# Polar metabolites in human HCT-116 colorectal cancer cells under hypoxia (2% O2) versus normoxia

HCT-116 is a human colorectal carcinoma cell line. Here it was grown in serum-containing medium and kept for 48 hours either at atmospheric oxygen or at 2% oxygen in a hypoxia chamber. The polar phase of a methanol-based two-phase extract was analysed by reversed-phase LC-MS in positive ion mode. Low oxygen stabilizes the HIF transcription factors and pushes cells from oxidative phosphorylation toward glycolysis.

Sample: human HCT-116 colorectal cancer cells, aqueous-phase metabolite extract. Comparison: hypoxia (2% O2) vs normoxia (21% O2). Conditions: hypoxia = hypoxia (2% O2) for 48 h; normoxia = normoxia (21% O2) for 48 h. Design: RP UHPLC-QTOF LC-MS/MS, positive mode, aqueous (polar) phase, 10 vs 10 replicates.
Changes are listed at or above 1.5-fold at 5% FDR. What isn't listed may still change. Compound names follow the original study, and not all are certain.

Of 201 compounds compared, 6 were higher and 17 lower in “hypoxia” than in “normoxia”.

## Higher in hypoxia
5'-Methylthioadenosine: 3.8×, 9/10 agree, q=0.03; Glycerophosphocholine: 3.7×, 10/10 agree, q=0.0002; Hypoxanthine: 2.5×, 9/10 agree, q=0.02; Glycine: 1.8×, 10/10 agree, q=0.01; Octopamine: 1.7×, 9/10 agree, q=0.03; Guanidinosuccinic acid: 1.6×, 10/10 agree, q=0.04.

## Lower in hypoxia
Glutathione: 9.7×, 10/10 agree, q=0.0008; Sepiapterin: 5.1×, 5/5 agree, q=0.005; Indoleacetic acid: 4.7×, 8/8 agree, q=0.02; CAR 5:0: 3.4×, 10/10 agree, q=0.01; Creatine: 2.7×, 10/10 agree, q=0.01; GDP: 2.5×, 8/9 agree, q=0.02; ATP: 2.5×, 10/10 agree, q=0.05; gamma-Glutamylcysteine: 2.5×, 10/10 agree, q=0.005; N-Acetylputrescine: 2.4×, 4/4 agree, q=0.04; Phosphocreatine: 2.2×, 5/6 agree, q=0.04; FAD: 2.2×, 10/10 agree, q=0.007; Adenosine 3',5'-diphosphate: 2.2×, 8/10 agree, q=0.05; ADP: 2.2×, 10/10 agree, q=0.03; AMP: 2×, 10/10 agree, q=0.02; FMN: 2×, 10/10 agree, q=0.01; 2-Amino-3-phosphonopropionic acid: 1.8×, 8/8 agree, q=0.01; Homocysteine: 1.6×, 9/9 agree, q=0.03.

Glutathione and its direct precursor gamma-glutamylcysteine were lower under hypoxia. So were ATP, ADP, AMP, creatine and phosphocreatine, which points to a smaller adenine nucleotide and high-energy phosphate pool rather than just a shift in energy charge. 5'-Methylthioadenosine, a by-product of polyamine synthesis, and glycerophosphocholine, a phosphatidylcholine breakdown product, rose most; identifications rest on spectral library matching and some are tentative.